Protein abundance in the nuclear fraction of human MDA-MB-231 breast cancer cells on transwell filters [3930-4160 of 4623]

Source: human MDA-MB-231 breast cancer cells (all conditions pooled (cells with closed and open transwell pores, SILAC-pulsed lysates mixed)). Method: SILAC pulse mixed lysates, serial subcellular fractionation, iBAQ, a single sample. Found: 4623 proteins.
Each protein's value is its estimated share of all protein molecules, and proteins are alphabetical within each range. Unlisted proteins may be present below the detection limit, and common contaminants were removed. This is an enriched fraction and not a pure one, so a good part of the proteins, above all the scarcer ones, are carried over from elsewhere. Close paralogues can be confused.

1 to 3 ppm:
Iron-sulfur clusters transporter ABCB7, mitochondrial (ABCB7): annotated in: mitochondrion; BRISC complex subunit Abraxas 2 (ABRAXAS2): annotated in: cytoplasm and nucleus; Arf-GAP with coiled-coil, ANK repeat and PH domain-containing protein 2 (ACAP2): annotated in: cell membrane and endosome membrane; Malonate--CoA ligase ACSF3, mitochondrial (ACSF3): annotated in: mitochondrion; Adenylate kinase 4, mitochondrial (AK4): annotated in: mitochondrion; Ankyrin repeat domain-containing protein 50 (ANKRD50): annotated in: endosome; Amyloid beta A4 precursor protein-binding family B member 1-interacting protein (APBB1IP): annotated in: cell membrane and cell projection; Amyloid beta precursor protein binding family B member 2 (APBB2): annotated in: endoplasmic reticulum and Golgi; Rho GTPase-activating protein 10 (ARHGAP10): annotated in: cytoplasm and perinuclear region; AT-rich interactive domain-containing protein 4A (ARID4A): annotated in: nucleus; AT-rich interactive domain-containing protein 4B (ARID4B): annotated in: nucleus and cytoplasm; Histone chaperone ASF1B (ASF1B): annotated in: nucleus and cytoplasm; Branched-chain-amino-acid aminotransferase, mitochondrial (BCAT2): annotated in: mitochondrion; B-cell lymphoma 3 protein (BCL3): annotated in: nucleus and cytoplasm; Serine hydrolase BPHL (BPHL): annotated in: mitochondrion; Breast cancer type 1 susceptibility protein (BRCA1): annotated in: nucleus and chromosome; BRO1 domain-containing protein BROX (BROX): annotated in: nucleus; UPF0415 protein C7orf25 (C7orf25); Calcium-binding protein 39 (CAB39): annotated in: cytoplasm; Calcineurin-binding protein cabin-1 (CABIN1): annotated in: nucleus; Calmodulin-regulated spectrin-associated protein 2 (CAMSAP2): annotated in: cytoplasm and cytoskeleton; Soluble calcium-activated nucleotidase 1 (CANT1): annotated in: endoplasmic reticulum and Golgi; Caskin-2 (CASKIN2): annotated in: cytoplasm; E3 SUMO-protein ligase CBX4 (CBX4): annotated in: nucleus.
Coiled-coil domain-containing protein 85C (CCDC85C): annotated in: cell junction and tight junction; CCN family member 2 (CCN2): annotated in: secreted and extracellular space; Choline/ethanolaminephosphotransferase 1 (CEPT1): annotated in: endoplasmic reticulum and nucleus; Chromodomain-helicase-DNA-binding protein 7 (CHD7): annotated in: nucleus and nucleolus; H(+)/Cl(-) exchange transporter 7 (CLCN7): annotated in: lysosome; CAP-Gly domain-containing linker protein 1 (CLIP1): annotated in: cytoplasm and cytoskeleton; COMM domain-containing protein 6 (COMMD6): annotated in: nucleus and cytoplasm; Heme A synthase COX15 (COX15): annotated in: mitochondrion; Cytochrome c oxidase assembly protein COX18, mitochondrial (COX18): annotated in: mitochondrion; Ceramide-1-phosphate transfer protein (CPTP): annotated in: cytoplasm and cytosol; Cornulin (CRNN): annotated in: cytoplasm; Beta/gamma crystallin domain-containing protein 1 (CRYBG1); Dystroglycan 1 (DAG1): annotated in: secreted and extracellular space; Discoidin, CUB and LCCL domain-containing protein 2 (DCBLD2): annotated in: membrane; Pre-mRNA-splicing factor ATP-dependent RNA helicase PRP16 (DHX38): annotated in: nucleus; Endoribonuclease Dicer (DICER1): annotated in: cytoplasm and perinuclear region; Elongator complex protein 2 (ELP2): annotated in: cytoplasm and nucleus; Ectopic P granules protein 5 homolog (EPG5): annotated in: cytoplasm and perinuclear region; Endoplasmic reticulum metallopeptidase 1 (ERMP1): annotated in: endoplasmic reticulum; Persulfide dioxygenase ETHE1, mitochondrial (ETHE1): annotated in: cytoplasm and nucleus; Exonuclease 3'-5' domain-containing protein 2 (EXD2): annotated in: mitochondrion and nucleus; Exocyst complex component 6 (EXOC6): annotated in: cytoplasm and perinuclear region; FERM, ARHGEF and pleckstrin domain-containing protein 1 (FARP1): annotated in: cell membrane and synapse; FAST kinase domain-containing protein 2, mitochondrial (FASTKD2): annotated in: mitochondrion.
F-box/LRR-repeat protein 6 (FBXL6); F-BAR domain only protein 2 (FCHO2): annotated in: membrane and clathrin-coated pit; FAD synthase (FLAD1): annotated in: mitochondrion and cytoplasm; FERM domain-containing protein 4B (FRMD4B): annotated in: cytoplasm and cytoskeleton; Protein furry homolog-like (FRYL); Frizzled-6 (FZD6): annotated in: membrane and cell membrane; Polypeptide N-acetylgalactosaminyltransferase 1 (GALNT1): annotated in: Golgi and secreted; ADP-ribosylation factor-binding protein GGA2 (GGA2): annotated in: Golgi and endosome membrane; Glutathione hydrolase 5 proenzyme (GGT5): annotated in: membrane; Guanine nucleotide-binding protein G(o) subunit alpha (GNAO1): annotated in: cell membrane and membrane; Golgi phosphoprotein 3 (GOLPH3): annotated in: Golgi and mitochondrion; GrpE protein homolog 1, mitochondrial (GRPEL1): annotated in: mitochondrion; 5'-deoxynucleotidase HDDC2 (HDDC2); Lymphoid-specific helicase (HELLS): annotated in: nucleus; Protein HIRA (HIRA): annotated in: nucleus and pml body; Hyccin (HYCC1): annotated in: cytoplasm and cytosol; Inositol polyphosphate-4-phosphatase type I A (INPP4A): annotated in: early endosome membrane and recycling endosome membrane; Inositol polyphosphate 4-phosphatase type II (INPP4B); Inositol polyphosphate 5-phosphatase K (INPP5K): annotated in: endoplasmic reticulum and cytoplasm; Interleukin-1 receptor-associated kinase 4 (IRAK4): annotated in: cytoplasm; Lysine-specific demethylase 3A (KDM3A): annotated in: cytoplasm and nucleus; Histone-lysine N-methyltransferase 2B (KMT2B): annotated in: nucleus; Acyl-CoA:lysophosphatidylglycerol acyltransferase 1 (LPGAT1): annotated in: endoplasmic reticulum; Low-density lipoprotein receptor-related protein 5 (LRP5): annotated in: membrane and endoplasmic reticulum.
MAP kinase-activating death domain protein (MADD): annotated in: cell membrane and cytoplasm; Mannosyl-oligosaccharide 1,2-alpha-mannosidase IB (MAN1A2): annotated in: Golgi; Mitogen-activated protein kinase kinase kinase 7 (MAP3K7): annotated in: cytoplasm and cell membrane; tRNA N(3)-cytidine methyltransferase METTL2B (METTL2B): annotated in: cytoplasm; MICAL-like protein 1 (MICALL1): annotated in: recycling endosome membrane and late endosome membrane; Misshapen-like kinase 1 (MINK1/TNIK): annotated in: cytoplasm and postsynaptic density; Methylthioribose-1-phosphate isomerase (MRI1): annotated in: nucleus and cytoplasm; rRNA methyltransferase 3, mitochondrial (MRM3): annotated in: mitochondrion; Large ribosomal subunit protein bL21m (MRPL21): annotated in: mitochondrion; Large ribosomal subunit protein mL66 (MRPS18A): annotated in: mitochondrion; Mitochondrial amidoxime reducing component 2 (MTARC2): annotated in: mitochondrion and peroxisome; Nucleoside diphosphate kinase homolog 7 (NME7): annotated in: cytoplasm and cytoskeleton; Outer dense fiber protein 2 (ODF2): annotated in: cytoplasm and cytoskeleton; Oxysterol-binding protein-related protein 2 (OSBPL2): annotated in: cytoplasm and cytosol; Protein PALS2 (PALS2): annotated in: membrane; Protein mono-ADP-ribosyltransferase PARP4 (PARP4): annotated in: cytoplasm and nucleus; Chronophin (PDXP): annotated in: cytoplasm and cytosol; Membrane-associated progesterone receptor component 2 (PGRMC2): annotated in: membrane and nucleus; Phosphatidylinositol 4-phosphate 3-kinase C2 domain-containing subunit alpha (PIK3C2A): annotated in: cell membrane and cytoplasmic vesicle; Plakophilin-3 (PKP3): annotated in: nucleus and cell junction; Inositol hexakisphosphate and diphosphoinositol-pentakisphosphate kinase 2 (PPIP5K2): annotated in: cytoplasm and cytosol; DNA primase small subunit (PRIM1); 5'-AMP-activated protein kinase subunit beta-1 (PRKAB1); Protein arginine N-methyltransferase 3 (PRMT3): annotated in: cytoplasm and cytosol.
Proline-rich protein 12 (PRR12): annotated in: nucleus and postsynaptic density; PSME3-interacting protein (PSME3IP1): annotated in: nucleus; Proteasome activator complex subunit 4 (PSME4): annotated in: cytoplasm and cytosol; Receptor-type tyrosine-protein phosphatase epsilon (PTPRE): annotated in: cell membrane and cytoplasm; Receptor-type tyrosine-protein phosphatase F (PTPRF): annotated in: membrane; Receptor-type tyrosine-protein phosphatase gamma (PTPRG): annotated in: membrane; Receptor-type tyrosine-protein phosphatase mu (PTPRM): annotated in: cell membrane; Pseudouridine-5'-phosphatase (PUDP); Rab-like protein 6 (RABL6): annotated in: cytoplasm and nucleus; Rho-related GTP-binding protein RhoF (RHOF): annotated in: cell membrane and cytoplasm; Serine/threonine-protein kinase RIO3 (RIOK3): annotated in: cytoplasm; E3 ubiquitin-protein ligase RNF25 (RNF25): annotated in: cytoplasm; RNA 3'-terminal phosphate cyclase (RTCA): annotated in: nucleus and nucleoplasm; AP-4 complex accessory subunit RUSC1 (RUSC1): annotated in: cytoplasm and nucleus; SAC3 domain-containing protein 1 (SAC3D1): annotated in: cytoplasm and cytoskeleton; Protein sel-1 homolog 1 (SEL1L): annotated in: endoplasmic reticulum; Sentrin-specific protease 2 (SENP2): annotated in: nucleus and nuclear pore complex; Probable helicase senataxin (SETX): annotated in: nucleus and nucleoplasm; Vesicle transport protein SFT2A (SFT2D1): annotated in: membrane; SH3KBP1-binding protein 1 (SHKBP1): annotated in: lysosome; Serine/threonine-protein kinase SIK3 (SIK3): annotated in: cytoplasm; NAD-dependent protein deacetylase sirtuin-3, mitochondrial (SIRT3): annotated in: mitochondrion; Sodium-dependent phosphate transporter 2 (SLC20A2): annotated in: cell membrane and apical cell membrane; Glucose-6-phosphate exchanger SLC37A4 (SLC37A4): annotated in: endoplasmic reticulum.
Histone-lysine N-methyltransferase SMYD3 (SMYD3): annotated in: cytoplasm and nucleus; U11/U12 small nuclear ribonucleoprotein 48 kDa protein (SNRNP48): annotated in: nucleus; Beta-1-syntrophin (SNTB1): annotated in: cell membrane and sarcolemma; Snurportin-1 (SNUPN): annotated in: nucleus and cytoplasm; VPS10 domain-containing receptor SorCS2 (SORCS2): annotated in: cell membrane and cell projection; Protein SPT2 homolog (SPTY2D1): annotated in: nucleus and nucleolus; Transcription initiation factor TFIID subunit 1 (TAF1/TAF1L): annotated in: nucleus; Protein TANC1 (TANC1): annotated in: postsynaptic density; Mitochondrial import inner membrane translocase subunit Tim17-B (TIMM17B): annotated in: mitochondrion; Cell cycle control protein 50A (TMEM30A): annotated in: membrane and cell membrane; Torsin-4A (TOR4A): annotated in: membrane; Trophoblast glycoprotein (TPBG): annotated in: cell membrane; Taperin (TPRN): annotated in: cell projection and stereocilium; Tripartite motif-containing protein 2 (TRIM2): annotated in: cytoplasm; Hamartin (TSC1): annotated in: lysosome and cytoplasm; Testis-specific Y-encoded-like protein 5 (TSPYL5); Twinkle mtDNA helicase (TWNK): annotated in: mitochondrion; UDP-glucose:glycoprotein glucosyltransferase 1 (UGGT1): annotated in: endoplasmic reticulum; WD repeat-containing protein 62 (WDR62): annotated in: nucleus and cytoplasm; WD repeat-containing protein 70 (WDR70); YEATS domain-containing protein 2 (YEATS2): annotated in: nucleus.

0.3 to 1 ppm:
Alanyl-tRNA editing protein Aarsd1 (AARSD1): annotated in: cytoplasm; Tyrosine-protein kinase ABL2 (ABL2): annotated in: cytoplasm and cytoskeleton; S-adenosylhomocysteine hydrolase-like protein 1 (AHCYL1): annotated in: endoplasmic reticulum and cytoplasm; Alkaline phosphatase, placental type (ALPP/ALPG): annotated in: cell membrane; Angiomotin-like protein 1 (AMOTL1): annotated in: cell junction and tight junction; Rho GTPase-activating protein 27 (ARHGAP27): annotated in: cytoplasm and membrane; Rho guanine nucleotide exchange factor 28 (ARHGEF28): annotated in: cytoplasm and cell membrane; Activating signal cointegrator 1 complex subunit 3 (ASCC3): annotated in: nucleus and cytoplasm; RecQ-like DNA helicase BLM (BLM): annotated in: nucleus; Butyrophilin subfamily 2 member A1 (BTN2A1): annotated in: membrane; Mitotic checkpoint serine/threonine-protein kinase BUB1 beta (BUB1B): annotated in: cytoplasm and nucleus; E3 ubiquitin-protein ligase CBL (CBL): annotated in: cytoplasm and cell membrane; Cyclin-T2 (CCNT2): annotated in: cytoplasm and perinuclear region; Copper chaperone for superoxide dismutase (CCS): annotated in: cytoplasm; Claudin domain-containing protein 1 (CLDND1); dCTP pyrophosphatase 1 (DCTPP1): annotated in: mitochondrion and nucleus; Probable ATP-dependent RNA helicase DHX35 (DHX35); Elongation factor 1-alpha 2 (EEF1A2): annotated in: endoplasmic reticulum; ETS-related transcription factor Elf-1 (ELF1): annotated in: nucleus.
Epoxide hydrolase 1 (EPHX1): annotated in: microsome membrane and endoplasmic reticulum; Oxaloacetate tautomerase FAHD1, mitochondrial (FAHD1): annotated in: mitochondrion and cytoplasm; Filamin A-interacting protein 1-like (FILIP1L): annotated in: cytoplasm and membrane; Guanylate-binding protein 1 (GBP1): annotated in: cytoplasmic vesicle membrane and Golgi; Mannose-1-phosphate guanylyltransferase regulatory subunit alpha (GMPPA): annotated in: cytoplasm; Translation factor GUF1, mitochondrial (GUF1): annotated in: mitochondrion; Interferon-related developmental regulator 2 (IFRD2); Interleukin-1 receptor-associated kinase-like 2 (IRAK2); Kinesin-like protein KIF3B (KIF3B): annotated in: cytoplasm and cytoskeleton; Laminin subunit alpha-5 (LAMA5): annotated in: secreted and extracellular space; Leucine carboxyl methyltransferase 1 (LCMT1); E3 ubiquitin-protein ligase LRSAM1 (LRSAM1): annotated in: cytoplasm; Mitogen-activated protein kinase kinase kinase kinase 5 (MAP4K5): annotated in: cytoplasm; 12S rRNA N(4)-cytidine methyltransferase METTL15 (METTL15): annotated in: mitochondrion; Monoglyceride lipase (MGLL): annotated in: cytoplasm and cytosol; [F-actin]-monooxygenase MICAL1 (MICAL1): annotated in: cytoplasm and cytoskeleton; Large ribosomal subunit protein uL10m (MRPL10): annotated in: mitochondrion; Large ribosomal subunit protein bL19m (MRPL19): annotated in: mitochondrion; Metal-response element-binding transcription factor 2 (MTF2): annotated in: nucleus.
Mitochondrial ubiquitin ligase activator of NFKB 1 (MUL1): annotated in: mitochondrion and peroxisome; NBAS subunit of NRZ tethering complex (NBAS): annotated in: cytoplasm and endoplasmic reticulum; Nicastrin (NCSTN): annotated in: membrane and cytoplasmic vesicle membrane; Nuclear factor related to kappa-B-binding protein (NFRKB): annotated in: nucleus; Nuclear exosome regulator NRDE2 (NRDE2): annotated in: nucleus and nucleolus; Protein mono-ADP-ribosyltransferase PARP10 (PARP10): annotated in: nucleus and nucleolus; Probable proline--tRNA ligase, mitochondrial (PARS2): annotated in: mitochondrion; Peflin (PEF1): annotated in: cytoplasm and endoplasmic reticulum; 6-phosphofructo-2-kinase/fructose-2,6-bisphosphatase 3 (PFKFB3); PMS1 protein homolog 1 (PMS1): annotated in: nucleus; Paraneoplastic antigen Ma2 (PNMA2): annotated in: nucleus and nucleolus; DNA polymerase alpha catalytic subunit (POLA1): annotated in: nucleus and cytoplasm; Lysosomal Pro-X carboxypeptidase (PRCP): annotated in: lysosome; Phosphoribosyl pyrophosphate synthase-associated protein 1 (PRPSAP1); Pentatricopeptide repeat-containing protein 1, mitochondrial (PTCD1): annotated in: mitochondrion; Phosphatidylinositol 3,4,5-trisphosphate 3-phosphatase and dual-specificity protein phosphatase PTEN (PTEN): annotated in: cytoplasm and nucleus; Ras-related protein Rab-4A (RAB4A): annotated in: membrane and cytoplasm; Rab GTPase-activating protein 1-like (RABGAP1L): annotated in: cytoplasmic vesicle and early endosome; Ras-specific guanine nucleotide-releasing factor RalGPS2 (RALGPS2): annotated in: cytoplasm and cell membrane.
Rap guanine nucleotide exchange factor 6 (RAPGEF6): annotated in: cytoplasm and cell membrane; ATP-dependent DNA helicase Q5 (RECQL5): annotated in: nucleus and nucleoplasm; RNA polymerase II-associated protein 1 (RPAP1): annotated in: nucleus; Ribonucleoside-diphosphate reductase large subunit (RRM1): annotated in: cytoplasm; Rhotekin (RTKN); Sarcosine dehydrogenase, mitochondrial (SARDH): annotated in: mitochondrion; Stearoyl-CoA desaturase (SCD): annotated in: endoplasmic reticulum; Sterol carrier protein 2 (SCP2): annotated in: peroxisome and cytoplasm; Semaphorin-7A (SEMA7A): annotated in: cell membrane; Serine incorporator 1 (SERINC1): annotated in: endoplasmic reticulum; Histone-lysine N-methyltransferase SETDB1 (SETDB1): annotated in: nucleus and cytoplasm; Histone-lysine N-methyltransferase SETMAR (SETMAR): annotated in: nucleus and chromosome; Serine/threonine-protein kinase SMG1 (SMG1): annotated in: nucleus and cytoplasm; Mitochondrial inner membrane m-AAA protease component paraplegin (SPG7): annotated in: mitochondrion; Signal transducer and activator of transcription 5B (STAT5B): annotated in: cytoplasm and nucleus; Serine/threonine-protein kinase 3 (STK3): annotated in: cytoplasm and nucleus; Rho GTPase-activating protein SYDE1 (SYDE1); Transforming acidic coiled-coil-containing protein 2 (TACC2): annotated in: cytoplasm and nucleus; TBC1 domain family member 2B (TBC1D2B): annotated in: early endosome.
Transducin-like enhancer protein 1 (TLE1/TLE4): annotated in: nucleus; Transducin-like enhancer protein 3 (TLE3): annotated in: nucleus; tRNA (guanine(26)-N(2))-dimethyltransferase (TRMT1): annotated in: mitochondrion and nucleus; tRNA (guanine(37)-N(1))-methyltransferase (TRMT5): annotated in: mitochondrion and nucleus; Tetraspanin-14 (TSPAN14): annotated in: cell membrane; TELO2-interacting protein 1 homolog (TTI1): annotated in: cytoplasm; Gamma-tubulin complex component 4 (TUBGCP4): annotated in: cytoplasm and cytoskeleton; Protein unc-93 homolog B1 (UNC93B1): annotated in: endoplasmic reticulum and endosome; Ubiquitin carboxyl-terminal hydrolase 40 (USP40); Vacuolar protein-sorting-associated protein 36 (VPS36): annotated in: cytoplasm and endosome; WD repeat-containing protein 47 (WDR47): annotated in: cytoplasm and cytoskeleton; Telomerase Cajal body protein 1 (WRAP53): annotated in: nucleus and cajal body; Exportin-4 (XPO4): annotated in: cytoplasm and nucleus; Protein yippee-like 5 (YPEL5): annotated in: nucleus and cytoplasm.